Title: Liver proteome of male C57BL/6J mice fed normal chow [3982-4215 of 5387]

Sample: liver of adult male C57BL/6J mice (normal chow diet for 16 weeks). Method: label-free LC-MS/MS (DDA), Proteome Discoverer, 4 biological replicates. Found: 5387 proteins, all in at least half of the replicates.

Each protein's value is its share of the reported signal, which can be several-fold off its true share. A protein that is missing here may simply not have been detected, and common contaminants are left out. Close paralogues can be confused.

3982. Cleavage stimulation factor subunit 3 (Cstf3) [Q99LI7]; 2.6 ppm
3983. 5'-nucleotidase (Nt5e) [Q0VEE0]; 2.6 ppm
3984. Collectin-12 (Colec12) [Q8K4Q8]; 2.6 ppm
3985. Nicotinamide riboside kinase 1 (Nmrk1) [A0A498WGT1]; 2.5 ppm
3986. Serine/threonine-protein kinase 4 (Stk4) [Q9JI11]; 2.5 ppm
3987. Guanine nucleotide exchange factor VAV2 (Vav2) [Q60992]; 2.5 ppm
3988. Putative divalent cation/proton antiporter TMEM165 (Tmem165) [P52875]; 2.5 ppm
3989. Podocalyxin (Podxl) [Q791G4]; 2.5 ppm
3990. Transmembrane protein 260 (Tmem260) [A0A2I3BQ91]; 2.5 ppm
3991. Torsin-2A (Tor2a) [Q8R1J9]; 2.5 ppm
3992. Zinc finger CCCH domain-containing protein 11A (Zc3h11a) [Q6NZF1]; 2.5 ppm
3993. Vacuolar protein sorting-associated protein 37A (Vps37a) [Q8CHS8]; 2.5 ppm
3994. Enhancer of rudimentary homolog (Erh) [P84089]; 2.5 ppm
3995. HECT and RLD domain containing E3 ubiquitin protein ligase family member 1 (Herc1) [E9PZP8]; 2.5 ppm
3996. Ubiquitin-conjugating enzyme E2 variant 3 (Uevld) [Q3U1V6]; 2.5 ppm
3997. Engulfment and cell motility protein 3 (Elmo3) [Q8BYZ7]; 2.5 ppm
3998. Rcc1 protein (Rcc1) [Q6PFB2]; 2.5 ppm
3999. pre-rRNA 2'-O-ribose RNA methyltransferase FTSJ3 (Ftsj3) [Q9DBE9]; 2.5 ppm
4000. RNA polymerase-associated protein RTF1 homolog (Rtf1) [A2AQ19]; 2.5 ppm
4001. Neutrophil cytosolic factor 1 (Ncf1) [F8WH69]; 2.5 ppm
4002. Immunoglobulin kappa variable 6-32 (Igkv6-32) [A0A140T8N9]; 2.5 ppm
4003. U5 small nuclear ribonucleoprotein 40 kDa protein (Snrnp40) [Q6PE01]; 2.5 ppm
4004. Oxysterol-binding protein (Osbpl2) [Q3TDA1]; 2.5 ppm
4005. Ras-related protein Rap-2 (Rap2b) [Q6ZWR0]; 2.5 ppm
4006. Mannosyl-oligosaccharide 1,2-alpha-mannosidase IB (Man1a2) [P39098]; 2.5 ppm
4007. CMP-N-acetylneuraminate-beta-galactosamide-alpha-2,3-sialyltransferase 4 (St3gal4) [Q91Y74]; 2.5 ppm
4008. Protein tyrosine phosphatase type IVA 1 (Ptp4a1) [Q63739]; 2.5 ppm
4009. Alpha-ketoglutarate-dependent dioxygenase alkB homolog 7, mitochondrial (Alkbh7) [Q9D6Z0]; 2.5 ppm
4010. Multiple PDZ domain crumbs cell polarity complex component (Mpdz) [D3YUX2]; 2.5 ppm
4011. E3 ubiquitin-protein ligase MARCHF6 (Marchf6) [Q6ZQ89]; 2.5 ppm
4012. NADH-cytochrome b5 reductase 1 (Cyb5r1) [Q9DB73]; 2.5 ppm
4013. Charged multivesicular body protein 7 (Chmp7) [Q8R1T1]; 2.4 ppm
4014. RNA polymerase II subunit A C-terminal domain phosphatase (Ctdp1) [Q3U0S4]; 2.4 ppm
4015. Apolipoprotein C-I (Apoc1) [P34928]; 2.4 ppm
4016. Spectrin beta chain (Sptb) [B2RX08]; 2.4 ppm
4017. Interferon regulatory factor 6 (Irf6) [P97431]; 2.4 ppm
4018. Nuclear factor 1 B-type (Nfib) [P97863]; 2.4 ppm
4019. Presenilin (Psen1) [Q3UYK2]; 2.4 ppm
4020. U2 small nuclear ribonucleoprotein B'' (Snrpb2) [Q9CQI7]; 2.4 ppm
4021. Myotubularin-related protein 10 (Mtmr10) [Q7TPM9]; 2.4 ppm
4022. Protein kinase domain-containing protein (Camk1) [Q3UY68]; 2.4 ppm
4023. Interferon-induced protein with tetratricopeptide repeats 3B (Ifit3b) [E9PV48]; 2.4 ppm
4024. Polyadenylate binding protein-interacting protein 1 (Paip1) [F6Y616]; 2.4 ppm
4025. Desmin (Des) [P31001]; 2.4 ppm
4026. Choline/ethanolamine kinase (Chkb) [O55229]; 2.4 ppm
4027. Importin-11 (Ipo11) [Q8K2V6]; 2.4 ppm
4028. Splicing factor 45 (Rbm17) [Q8JZX4]; 2.4 ppm
4029. Nuclear receptor binding protein 1 (Nrbp1) [D3YUV1]; 2.4 ppm
4030. PRP4 pre-mRNA processing factor 4 homolog (Yeast) (Prpf4) [Q059T9]; 2.4 ppm
4031. Alkylglycerone-phosphate synthase (Agps) [A2AL50]; 2.4 ppm
4032. Trafficking protein particle complex subunit 4 (Trappc4) [Q9ES56]; 2.4 ppm
4033. Pigment epithelium-derived factor (Serpinf1) [P97298]; 2.4 ppm
4034. Prospero homeobox protein 1 (Prox1) [P48437]; 2.4 ppm
4035. MOB kinase activator 2 (Mob2) [A0A1B0GR18]; 2.4 ppm
4036. Craniofacial development protein 1 (Cfdp1) [O88271]; 2.4 ppm
4037. Amyloid-beta A4 precursor protein-binding family A member 3 (Apba3) [O88888]; 2.4 ppm
4038. Beta-1,4-galactosyltransferase 1 (B4galt1) [P15535]; 2.4 ppm
4039. Small acidic protein (Smap) [Q9R0P4]; 2.4 ppm
4040. PSME3-interacting protein (Psme3ip1) [Q91WE2]; 2.4 ppm
4041. phosphatidate phosphatase (Lpin2) [E9PWN0]; 2.4 ppm
4042. Son of sevenless homolog 1 (Sos1) [Q62245]; 2.4 ppm
4043. Mitochondrial ribosomal protein S11 (Mrps11) [Q3U8Y1]; 2.4 ppm
4044. Platelet/endothelial cell adhesion molecule 1 (Pecam1) [B1ARB3]; 2.4 ppm
4045. RNA-binding protein 12 (Rbm12) [Q8R4X3]; 2.4 ppm
4046. Calcium uptake protein 1, mitochondrial (Micu1) [Q8VCX5]; 2.4 ppm
4047. Nuclear-interacting partner of ALK (Zc3hc1) [Q3TI64]; 2.4 ppm
4048. DZF domain-containing protein (Ilf2) [Q3UXI9]; 2.4 ppm
4049. T-cell-specific guanine nucleotide triphosphate-binding protein 2 (Tgtp2) [Q3T9E4]; 2.4 ppm
4050. Ceroid-lipofuscinosis, neuronal 5 (Cln5) [B2RUP8]; 2.4 ppm
4051. Cell division cycle and apoptosis regulator protein 1 (Ccar1) [Q8CH18]; 2.4 ppm
4052. 5-aminolevulinate synthase, non-specific, mitochondrial (Alas1) [Q8VC19]; 2.4 ppm
4053. Serine/threonine-protein kinase PRP4 homolog (Prpf4b) [C7G3P2]; 2.4 ppm
4054. Syntrophin, acidic 1 (Snta1) [A2AKD7]; 2.3 ppm
4055. Cytosolic Fe-S cluster assembly factor NUBP1 (Nubp1) [Q9R060]; 2.3 ppm
4056. Nuclear valosin-containing protein-like (Nvl) [Q9DBY8]; 2.3 ppm
4057. Rhomboid-related protein 4 (Rhbdd1) [Q8BHC7]; 2.3 ppm
4058. Conserved oligomeric Golgi complex subunit 7 (Cog7) [A0A0R4J0Q9]; 2.3 ppm
4059. Testis-expressed protein 10 (Tex10) [Q3URQ0]; 2.3 ppm
4060. Ribosome assembly factor mrt4 (Mrto4) [A2AMU9]; 2.3 ppm
4061. WD and tetratricopeptide repeats protein 1 (Wdtc1) [Q80ZK9]; 2.3 ppm
4062. Secretory carrier-associated membrane protein (Scamp2) [Q3TAL2]; 2.3 ppm
4063. Integrator complex subunit 1 (Ints1) [A0A0G2JH17]; 2.3 ppm
4064. Phosphatidylserine synthase (mKIAA0024) [Q6A0E5]; 2.3 ppm
4065. (Lyso)-N-acylphosphatidylethanolamine lipase (Abhd4) [Q3U7M5]; 2.3 ppm
4066. deoxyribonuclease II (Dnase2a) [Q3UM14]; 2.3 ppm
4067. Sialate O-acetylesterase (Siae) [P70665]; 2.3 ppm
4068. Phospholipid-transporting ATPase (Atp9b) [D3YV00]; 2.3 ppm
4069. Fructosamine-3-kinase (Fn3k) [Q9ER35]; 2.3 ppm
4070. DNA replication licensing factor MCM6 (Mcm6) [Q3UC10]; 2.3 ppm
4071. RNA demethylase ALKBH5 (Alkbh5) [Q3TSG4]; 2.3 ppm
4072. Interferon-related developmental regulator 2 (Ifrd2) [Q9D8U0]; 2.3 ppm
4073. Nuclear pore complex protein Nup54 (Nup54) [Q8BTS4]; 2.3 ppm
4074. Pentatricopeptide repeat-containing protein 2, mitochondrial (Ptcd2) [Q8R3K3]; 2.3 ppm
4075. Zinc finger CCCH domain-containing protein 4 (Zc3h4) [Q6ZPZ3]; 2.3 ppm
4076. Cytosolic iron-sulfur assembly component 2A (Ciao2a) [Q9DCL2]; 2.3 ppm
4077. Rho guanine nucleotide exchange factor 10-like protein (Arhgef10l) [A2AWP8]; 2.3 ppm
4078. Guanylate-binding protein 3 (Gbp3) [Q61107]; 2.3 ppm
4079. Dimethyladenosine transferase 1, mitochondrial (Tfb1m) [Q8JZM0]; 2.3 ppm
4080. Src kinase-associated phosphoprotein 2 (Skap2) [Q3UND0]; 2.3 ppm
4081. Focadhesin (Focad) [A2AKG8]; 2.3 ppm
4082. CREB-regulated transcription coactivator 2 (Crtc2) [Q3U182]; 2.3 ppm
4083. Transcriptional repressor p66-beta (Gatad2b) [Q8VHR5]; 2.3 ppm
4084. SWI/SNF-related matrix-associated actin-dependent regulator of chromatin subfamily B member 1 (Smarcb1) [Q9ESU1]; 2.3 ppm
4085. Inositol-3-phosphate synthase 1 (Isyna1) [Q9JHU9]; 2.2 ppm
4086. Mitochondrial ubiquitin ligase activator of NFKB 1 (Mul1) [Q8VCM5]; 2.2 ppm
4087. Elongin-A (Eloa) [Q8CB77]; 2.2 ppm
4088. p21-activated protein kinase-interacting protein 1 (Pak1ip1) [Q9DCE5]; 2.2 ppm
4089. Centrin-2 (Cetn2) [Q9R1K9]; 2.2 ppm
4090. Cleavage and polyadenylation specificity factor subunit 7 (Cpsf7) [Q8BTV2]; 2.2 ppm
4091. Semaphorin-4G (Sema4g) [Q9WUH7]; 2.2 ppm
4092. Methionine synthase (Mtr) [A6H5Y3]; 2.2 ppm
4093. Gem-associated protein 2 (Gemin2) [Q9CQQ4]; 2.2 ppm
4094. Very long chain fatty acid elongase 5 (Elovl5) [Q8BHI7]; 2.2 ppm
4095. Sorting nexin-30 (Snx30) [Q8CE50]; 2.2 ppm
4096. N(6)-L-threonylcarbamoyladenine synthase (Gm28778) [A0A087WSK7]; 2.2 ppm
4097. DnaJ homolog subfamily C member 22 (Dnajc22) [Q8CHS2]; 2.2 ppm
4098. Large ribosomal subunit protein eL37 (Rpl37) [Q9D823]; 2.2 ppm
4099. MKIAA1348 protein (Pdp2) [Q5DTY5]; 2.2 ppm
4100. Protein-associating with the carboxyl-terminal domain of ezrin (Scyl3) [Q9DBQ7]; 2.2 ppm
4101. DNA methyltransferase 1-associated protein 1 (Dmap1) [Q9JI44]; 2.2 ppm
4102. Dr1 associated protein 1 (negative cofactor 2 alpha) (Drap1) [D3YY09]; 2.2 ppm
4103. P2X purinoceptor (P2rx4) [Q3UCX4]; 2.2 ppm
4104. Replication termination factor 2 (Rtf2) [Q3TDK9]; 2.2 ppm
4105. Ras-related protein Rab-33B (Rab33b) [Q3TQ93]; 2.2 ppm
4106. Mitochondrial translational initiation factor 3 (Mtif3) [A4QMQ0]; 2.2 ppm
4107. Cytochrome c oxidase subunit 3 (COX3) [A0A023J659]; 2.2 ppm
4108. Tripartite motif-containing 12C (Trim12c) [D3Z3L3]; 2.2 ppm
4109. TBC1 domain family member 13 (Tbc1d13) [Q8R3D1]; 2.2 ppm
4110. E3 ubiquitin-protein ligase RNF149 (Rnf149) [Q3U2C5]; 2.2 ppm
4111. Nuclear inhibitor of protein phosphatase 1 (Ppp1r8) [Q8R3G1]; 2.2 ppm
4112. Prostaglandin reductase 1 (Ptgr1) [Q4FJY5]; 2.2 ppm
4113. BCL2-associated agonist of cell death (Bad) [Q3U9H3]; 2.2 ppm
4114. Phosphatidylinositide phosphatase SAC2 (Inpp5f) [Q8CDA1]; 2.2 ppm
4115. XK-related protein (Xkr9) [B2RY73]; 2.2 ppm
4116. Ankyrin repeat and LEM domain-containing protein 2 (Ankle2) [Q6P1H6]; 2.2 ppm
4117. Ubiquitin-like protein 4A (Ubl4a) [Q684Q9]; 2.2 ppm
4118. DDB1- and CUL4-associated factor 7 (Dcaf7) [P61963]; 2.2 ppm
4119. Phospholysine phosphohistidine inorganic pyrophosphate phosphatase (Lhpp) [Q9D7I5]; 2.2 ppm
4120. Tenascin XB (Tnxb) [A0A5F8MPH8]; 2.2 ppm
4121. Protein LSM12 (Lsm12) [Q9D0R8]; 2.1 ppm
4122. Dynein light chain 1, cytoplasmic (Dynll1) [P63168]; 2.1 ppm
4123. Inosine-5'-monophosphate dehydrogenase (Impdh1) [F7DEU6]; 2.1 ppm
4124. Protein KTI12 homolog (Kti12) [Q9D1R2]; 2.1 ppm
4125. Uncharacterized protein C1orf198 homolog (Q8C3W1); 2.1 ppm
4126. Gamma-secretase subunit APH-1A (Aph1a) [Q8BVF7]; 2.1 ppm
4127. Protein bicaudal D homolog 2 (Bicd2) [Q921C5]; 2.1 ppm
4128. tRNA (guanine-N(7)-)-methyltransferase (Mettl1) [Q9Z120]; 2.1 ppm
4129. CD81 antigen (Cd81) [P35762]; 2.1 ppm
4130. Fibulin-1 (Fbln1) [B2CQD6]; 2.1 ppm
4131. Death-inducer obliterator 1 (Dido1) [Q8C9B9]; 2.1 ppm
4132. Methylosome protein WDR77 (Wdr77) [Q99J09]; 2.1 ppm
4133. Cgnl1 protein (Cgnl1) [B2RY19]; 2.1 ppm
4134. Tyrosyl-DNA phosphodiesterase 2 (Tdp2) [Q9JJX7]; 2.1 ppm
4135. Peptidyl-prolyl cis-trans isomerase NIMA-interacting 4 (Pin4) [Q9CWW6]; 2.1 ppm
4136. Beta-1,4-glucuronyltransferase 1 (B4gat1) [Q8BWP8]; 2.1 ppm
4137. Dedicator of cytokinesis protein 4 (Dock4) [P59764]; 2.1 ppm
4138. DNA (cytosine-5)-methyltransferase 1 (Dnmt1) [P13864]; 2.1 ppm
4139. DNA fragmentation factor subunit alpha (Dffa) [O54786]; 2.1 ppm
4140. Serine/threonine-protein kinase (Prkd3) [Q5FWX6]; 2.1 ppm
4141. Activating signal cointegrator 1 (Trip4) [Q9QXN3]; 2.1 ppm
4142. High mobility group AT-hook 1 (Hmga1) [A0A338P6E8]; 2.1 ppm
4143. Protein unc-93 homolog B1 (Unc93b1) [Q8VCW4]; 2.1 ppm
4144. Cysteine and glycine-rich protein 1 (Csrp1) [P97315]; 2.1 ppm
4145. U4/U6 small nuclear ribonucleoprotein Prp31 (Prpf31) [Q8CCF0]; 2.1 ppm
4146. Son DNA binding protein (Son) [H9KV00]; 2.1 ppm
4147. RALBP1 associated Eps domain containing protein 2 (Reps2) [B9EI38]; 2.1 ppm
4148. Protein cereblon (Crbn) [Q8C7D2]; 2.1 ppm
4149. SEC14-like 3 (S. cerevisiae) (Sec14l3) [Q5SQ27]; 2.1 ppm
4150. Out at first protein homolog (Oaf) [Q8QZR4]; 2.1 ppm
4151. Wings apart-like protein homolog (Wapl) [Q65Z40]; 2.1 ppm
4152. Cell cycle progression 1 (Ccpg1) [D3Z7R9]; 2.1 ppm
4153. Enolase-phosphatase E1 (Enoph1) [Q8BGB7]; 2.1 ppm
4154. Golgi phosphoprotein 3-like (Golph3l) [H3BJ07]; 2.1 ppm
4155. TBC1 domain family member 2B (Tbc1d2b) [Q3U0J8]; 2.1 ppm
4156. HEAT repeat-containing protein 5A (Heatr5a) [Q5PRF0]; 2.1 ppm
4157. Centrosomal protein of 170 kDa (Cep170) [Q6A065]; 2.1 ppm
4158. NEDD8-conjugating enzyme UBE2F (Ube2f) [Q9CY34]; 2.1 ppm
4159. Solute carrier family 23 member 1 (Slc23a1) [Q9Z2J0]; 2.1 ppm
4160. Chloride channel protein 2 (Clcn2) [Q9R0A1]; 2.1 ppm
4161. Spliceosome-associated protein CWC15 homolog (Cwc15) [Q9JHS9]; 2 ppm
4162. TLC domain-containing protein 2 (Tlcd2) [Q8VC26]; 2 ppm
4163. Glycoprotein-N-acetylgalactosamine 3-beta-galactosyltransferase 1 (C1galt1) [Q9JJ06]; 2 ppm
4164. Nucleoside diphosphate-linked moiety X motif 6 (Nudt6) [A3KG28]; 2 ppm
4165. T cell activation inhibitor, mitochondrial (Tcaim) [G3X983]; 2 ppm
4166. Very-long-chain (3R)-3-hydroxyacyl-CoA dehydratase 2 (Hacd2) [Q9D3B1]; 2 ppm
4167. Eukaryotic translation initiation factor 1b (Eif1b) [Q9CXU9]; 2 ppm
4168. Small integral membrane protein 4 (Uqcc5) [A0A0R3P9C4]; 2 ppm
4169. Pre-rRNA-processing protein TSR1 homolog (Tsr1) [Q5SWD9]; 2 ppm
4170. Glutamyl-tRNA(Gln) amidotransferase subunit A, mitochondrial (Qrsl1) [Q9CZN8]; 2 ppm
4171. Transmembrane protein 177 (Tmem177) [Q8BPE4]; 2 ppm
4172. Chromatin modifying protein 6 (Chmp6) [B1AZ39]; 2 ppm
4173. Disintegrin and metalloproteinase domain-containing protein 10 (Adam10) [O35598]; 2 ppm
4174. Nuclear receptor binding SET domain protein 3 (Nsd3) [D3Z357]; 2 ppm
4175. Ubiquitin-conjugating enzyme E2 variant 1 (Ube2v1) [Q569Y6]; 2 ppm
4176. Ankyrin repeat domain-containing protein 17 (Ankrd17) [Q99NH0]; 2 ppm
4177. Carboxylic ester hydrolase (Ces2f) [Q08ED5]; 2 ppm
4178. 26S proteasome non-ATPase regulatory subunit 10 (Psmd10) [Q9Z2X2]; 2 ppm
4179. Mitochondrial protein C2orf69 homolog (Q9D9H8); 2 ppm
4180. Hepatic triacylglycerol lipase (Lipc) [P27656]; 2 ppm
4181. Serine/threonine-protein phosphatase (Ppp3cb) [A0A6B9EQU3]; 2 ppm
4182. Ighg protein (Ighg) [Q91Z05]; 2 ppm
4183. Acyl-coenzyme A amino acid N-acyltransferase 2 (Acnat2) [Q8BGG9]; 2 ppm
4184. Scaffold attachment factor B2 (Safb2) [Q80YR5]; 2 ppm
4185. Cytidine and dCMP deaminase domain containing 1 (Cdadc1) [G3UW39]; 2 ppm
4186. CCR4-NOT transcription complex subunit 11 (Cnot11) [Q9CWN7]; 2 ppm
4187. Thymidylate kinase (Dtymk) [P97930]; 2 ppm
4188. Epimerase family protein SDR39U1 (Sdr39u1) [Q5M8N4]; 2 ppm
4189. Syntaxin-17 (Stx17) [Q9D0I4]; 2 ppm
4190. Autophagy-related protein 9A (Atg9a) [Q68FE2]; 2 ppm
4191. MpV17 mitochondrial inner membrane protein (Mpv17) [G3UVW1]; 2 ppm
4192. DnaJ homolog subfamily A member 4 (Dnaja4) [A0A1S6GWG7]; 2 ppm
4193. U4/U6.U5 tri-snRNP-associated protein 1 (Sart1) [Q9Z315]; 2 ppm
4194. MKIAA0225 protein (Nup205) [Q6ZQG1]; 2 ppm
4195. Janus kinase and microtubule interacting protein 2 (Jakmip2) [D3YXK0]; 1.9 ppm
4196. Laminin B1 subunit 1 (Lamb1) [B9EKB0]; 1.9 ppm
4197. Ras-related protein Rab-13 (Rab13) [Q0PD42]; 1.9 ppm
4198. Tuberin (Tsc2) [Q61037]; 1.9 ppm
4199. Pre-mRNA processing factor 39 (Prpf39) [E9QJV4]; 1.9 ppm
4200. Tuftelin-interacting protein 11 (Tfip11) [Q3TTV6]; 1.9 ppm
4201. Protein arginine methyltransferase NDUFAF7, mitochondrial (Ndufaf7) [Q9CWG8]; 1.9 ppm
4202. Alpha-1B-glycoprotein (A1bg) [Q19LI2]; 1.9 ppm
4203. Proteasome assembly chaperone 2 (Psmg2) [Q9EST4]; 1.9 ppm
4204. Dedicator of cytokinesis 8 (Dock8) [B9EJ70]; 1.9 ppm
4205. Splicing factor, suppressor of white-apricot homolog (Sfswap) [Q3USH5]; 1.9 ppm
4206. Multiple inositol polyphosphate phosphatase 1 (Minpp1) [Q9Z2L6]; 1.9 ppm
4207. Cytoplasmic phosphatidylinositol transfer protein 1 (Pitpnc1) [Q8BTD8]; 1.9 ppm
4208. Exosome complex component RRP45 (Exosc9) [Q9JHI7]; 1.9 ppm
4209. U4/U6 small nuclear ribonucleoprotein Prp3 (Prpf3) [Q3UT19]; 1.9 ppm
4210. Ubiquitin protein ligase E3 component n-recognin 5 (Ubr5) [A0A2I3BQS6]; 1.9 ppm
4211. Splicing factor, arginine/serine-rich 19 (Scaf1) [Q5U4C3]; 1.9 ppm
4212. Dihydroxyacetone phosphate acyltransferase (Gnpat) [Q3TKG9]; 1.9 ppm
4213. Hist1h1b protein (H1f5) [Q1WWK3]; 1.9 ppm
4214. Pro-interleukin-16 (Il16) [O54824]; 1.9 ppm
4215. Tetratricopeptide repeat protein 19, mitochondrial (Ttc19) [Q8CC21]; 1.9 ppm